Arhgap17 (Rho GTPase-activating protein 17) in Rattus norvegicus

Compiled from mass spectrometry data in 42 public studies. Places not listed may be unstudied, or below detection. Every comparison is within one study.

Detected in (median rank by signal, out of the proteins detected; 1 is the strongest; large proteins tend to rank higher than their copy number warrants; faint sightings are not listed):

  spleen [no. 720 of 2600 (1 study)]
  NR8383 cells [no. 960 of 3600 (2 studies, 710 to 1200)]
  NR8383 macrophages [no. 710 of 1300 (1 study)]
  thymus [no. 1200 of 3800 (1 study)]
  Sertoli cells [no. 1300 of 4400 (1 study)]
  kidney [no. 1500 of 5100 (5 studies, 1400 to 2100)]
  PC12 cells [no. 1200 of 2900 (2 studies, 1100 to 1300)]
  lung [no. 1700 of 5100 (3 studies, 1200 to 2300)]
  heart primordium [no. 2100 of 7200 (1 study)]
  primitive heart tube [no. 2100 of 7100 (1 study)]
  bone marrow mesenchymal stromal cells [no. 2300 of 7300 (1 study)]
  INS-1 832/13 cells [no. 1600 of 3200 (1 study)]
  ovary [no. 1400 of 2300 (1 study)]
  cardiomyocytes [no. 2200 of 4800 (2 studies, 1700 to 2700)]
  cardiac fibroblasts [no. 1700 of 2800 (1 study)]
  neurointermediate lobe of pituitary [no. 2800 of 7400 (2 studies, 2600 to 3100)]
  INS-1E cells [no. 3500 of 10000 (1 study)]
  testis [no. 1900 of 2900 (3 studies, 1700 to 3400)]
  cultured neuronal cells [no. 2800 of 6300 (1 study)]
  heart [no. 2900 of 6500 (2 studies, 2700 to 3100)]
  left ventricle [no. 2700 of 5400 (1 study)]
  submandibular gland [no. 2500 of 4700 (1 study)]
  left atrium [no. 2800 of 5600 (1 study)]
  right ventricle [no. 2800 of 5300 (1 study)]
  skeletal muscle [no. 2300 of 3400 (1 study)]
  right atrium [no. 2900 of 5700 (1 study)]
  glomerulus [no. 3100 of 6200 (1 study)]
  kidney tubules [no. 3100 of 5900 (1 study)]
  atrial cardiomyocytes [no. 2700 of 4400 (1 study)]
  astrocytes [no. 2500 of 3700 (1 study)]
  spinal cord [no. 3400 of 6900 (2 studies, 2800 to 4100)]
  prostate [no. 2600 of 3900 (1 study)]
  R28 cells [no. 2800 of 4200 (1 study)]
  trigeminal ganglion [no. 3000 of 4800 (1 study)]
  liver [no. 3300 of 5600 (2 studies, 2800 to 3800)]
  INS-1 cells [no. 3200 of 5000 (1 study)]

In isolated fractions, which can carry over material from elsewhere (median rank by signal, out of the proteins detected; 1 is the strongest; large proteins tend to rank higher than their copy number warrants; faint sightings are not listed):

  L6 myoblasts, membranes [no. 1500 of 6200 (1 study)]
  INS-1E cells, nucleus [no. 2000 of 9300 (1 study)]
  INS-1E cells, cytoplasm [no. 1900 of 6800 (1 study)]

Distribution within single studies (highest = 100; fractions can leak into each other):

  spleen 100, lung 47, kidney 40, skeletal muscle 30, down to heart 11
  lung 100, kidney 86, skeletal muscle 53, testis 37
  fractions of INS-1E cells: nucleus 100, cytoplasm 82, whole 37, membranes 28

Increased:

  NHE6 knockout vs wild type [hippocampus of 8.5-month-old male rats]: 1.5-fold (n=7)
  Tbx18 transduction vs GFP transduction [neonatal rat ventricular myocytes in culture]: 1.3-fold (n=5)

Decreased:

  Torin1 vs untreated, Fam134a knockout [rat RCS chondrosarcoma cells]: 1.6-fold (n=4)

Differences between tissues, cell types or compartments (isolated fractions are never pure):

  cytoplasm vs total lysate [Rattus norvegicus INS-1E cells]: 1.7-fold higher (n=3)
  membrane fraction vs total lysate [Rattus norvegicus INS-1E cells]: 1.6-fold lower (n=3)
  nucleus vs total lysate [Rattus norvegicus INS-1E cells]: 2.4-fold higher (n=3)
  skeletal muscle vs heart [Rattus norvegicus]: 3.3-fold higher (n=8, technical repeats)
  testis vs kidney [Rattus norvegicus]: 2.2-fold lower (n=4)

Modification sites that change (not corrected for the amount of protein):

  T748 phosphorylation (Q99N37): hyperosmotic stress vs untreated [differentiated rat L6 myotubes]: 3.7-fold lower (n=3)
  T752 phosphorylation (Q99N37): thapsigargin vs untreated [differentiated rat L6 myotubes]: 5.5-fold lower (n=4)